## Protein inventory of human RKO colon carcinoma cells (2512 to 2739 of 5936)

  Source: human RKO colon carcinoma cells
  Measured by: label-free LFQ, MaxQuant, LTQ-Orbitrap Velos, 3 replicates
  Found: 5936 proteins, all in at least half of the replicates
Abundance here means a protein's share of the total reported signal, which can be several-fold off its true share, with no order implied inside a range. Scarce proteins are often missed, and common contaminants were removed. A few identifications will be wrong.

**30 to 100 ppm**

  ABHD11
  ACADS
  ADAM9
  AGO1
  AHCYL1
  ALDH5A1
  ALDOC
  ALG2
  ANAPC5
  ANKLE2
  APPL1
  ARHGAP17
  ARL2BP
  ASAP1
  ASL
  ASPH
  ATAD1
  ATE1
  ATXN10
  B4DT66 (cDNA FLJ55367, highly similar to Rattus norvegicus SDA1 domain containing 1 (Sdad1), mRNA)
  B4E238 (cDNA FLJ59606, highly similar to Protein regulator of cytokinesis 1)
  BAG1
  BAG3
  BAZ1A
  BCAS2
  BECN1
  BET1
  BICD2
  BPHL
  BRAT1
  BRCC3
  BRD4
  C11orf54
  C12orf57
  C2CD5
  CAB39
  CAP2
  CASP8
  CBX1
  CC2D1B
  CCDC6
  CCDC90B
  CCDC91
  CCNT1
  CDC42EP1
  CDK11B
  CELF2
  CFAP298
  CHAC2
  CHCHD4
  CHP1
  CHTOP
  CMTR2
  CNN2
  CNOT7
  COG1
  COG6
  COPE
  COPS7A
  COPS8
  CTPS2
  CTSB
  CTTNBP2NL
  CYB5A
  CYB5R1
  CYB5R4
  DAXX
  DDX49
  DGKA
  DHX40
  DLST
  DNAJC10
  DUSP11
  DUSP3
  DYNLL2
  EIF2B2
  EIF2B4
  ERGIC2
  EWSR1
  FANCI
  FXN
  FXR2
  GMPPB
  GMPR2
  GNL2
  GOLGA1
  GSK3B
  GSTT2
  GYG1
  H1-4
  HDDC2
  HEBP1
  IK
  INTS3
  IST1
  KCNAB2
  KDM1A
  KDM3B
  KIF11
  KLC2
  LBR
  LIMS1
  LPP
  LSM12
  LSM14B
  LYPLAL1
  LZTFL1
  MAPKAPK3
  MARCHF5
  MAVS
  MCMBP
  MED28
  MESD
  MIA3
  MIX23
  MKRN2
  MPHOSPH10
  MRPL15
  MRPL20
  MRPS31
  MRPS7
  MTHFS
  MVD
  MVP
  MYL6B
  NAA20
  NAXD
  NDUFA13
  NDUFV3
  NEMF
  NSMCE4A
  NT5DC1
  NUB1
  NUCB1
  NUDT1
  NUP153
  NUP58
  OCIAD1
  ODF2
  OSBPL3
  PACS1
  PACSIN2
  PANX1
  PDCD5
  PHF5A
  POFUT1
  POLA1
  POLR1C
  POLR2L
  PPP1R10
  PPP4R2
  PRKACA
  PRKAG1
  PRKRA
  PSMG3
  PTPN7
  PTRH1
  PUDP
  PXK
  Q9NXW1 (BJ-HCC-24 tumor antigen)
  RAB11B/RAB11A
  RABEPK
  RBM22
  RBM4
  RGS10
  RICTOR
  RIMOC1
  RIOK1
  RRAGC
  SAMD4B
  SCCPDH
  SDAD1
  SEPTIN6
  SIGMAR1
  SKIC2
  SLC16A1
  SLC4A1AP
  SLC7A1
  SMARCE1
  SMTN
  SNW1
  SPG21
  SPTLC1
  SRA1
  STAT3
  STIM1
  STMN1
  SUGP2
  SUMO2
  SURF6
  SYK
  TANC1
  TCEA1
  TDRKH
  TECR
  THOC5
  TIMM8B
  TIMM9
  TMED8
  TNIP1
  TOR4A
  TRAM1
  TRIO
  TRIP13
  TSC1
  TVP23C
  UBE4B
  UBR1
  UNC45A
  UPF3B
  USP34
  UTP3
  UTRN
  VPS16
  VPS18
  VPS53
  WDR48
  WDR74
  WDSUB1
  XAB2
  XPO6
  XRCC4
  YY1
  ZMYND8
  ZNF131
  ZNF148
  ZNF277
  ZRANB2